== ND5, NADH-ubiquinone oxidoreductase chain 5, Arabidopsis thaliana ==

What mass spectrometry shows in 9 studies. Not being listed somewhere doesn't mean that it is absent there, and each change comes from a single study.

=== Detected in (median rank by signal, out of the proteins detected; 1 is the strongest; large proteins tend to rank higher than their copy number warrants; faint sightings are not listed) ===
* seed — rank 1900 of 7800 (1 study)
* leaf epidermis (Arabidopsis thaliana with Fusarium graminearum) — rank 1700 of 3600 (1 study)
* shoot — rank 2200 of 3800 (2 studies, 1900 to 2500)
* leaf epidermis — rank 2500 of 3700 (1 study)

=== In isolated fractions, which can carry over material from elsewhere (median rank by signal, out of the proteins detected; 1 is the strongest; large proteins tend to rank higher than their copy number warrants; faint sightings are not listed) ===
* root, plasma membrane — rank 530 of 4800 (1 study)
* seed, polysomes — rank 1500 of 5300 (1 study)

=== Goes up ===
* seeds of Arabidopsis thaliana accession Col-0 | imbibed (48 h) vs after-ripened seeds, monosomal fraction | 4.3-fold (n=3)
* seeds of Arabidopsis thaliana accession Cvi-0 | imbibed (48 h) vs after-ripened seeds, monosomal fraction | 2-fold (n=3)

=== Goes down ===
* 8-day-old dark-grown seedlings of Arabidopsis thaliana | lon1-1 mutant vs wild type Col-0 | 1.9-fold (n=3)
* Arabidopsis thaliana plants | nitrogen starvation vs control with nitrogen, in atg5 knockout | 1.8-fold (n=4)
* Arabidopsis thaliana plants | nitrogen starvation vs control with nitrogen, in atg7 knockout | 1.5-fold (n=4)
* Arabidopsis thaliana plants | carbon starvation vs control with carbon, in atg8 nine-gene mutant | 2.1-fold (n=4)

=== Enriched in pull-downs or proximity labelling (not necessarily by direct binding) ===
* mitochondria from flower buds of Arabidopsis thaliana expressing the IMTACT construct | IMTACT affinity-purified vs crude mitochondrial fraction, flower buds | 4.6-fold (n=4)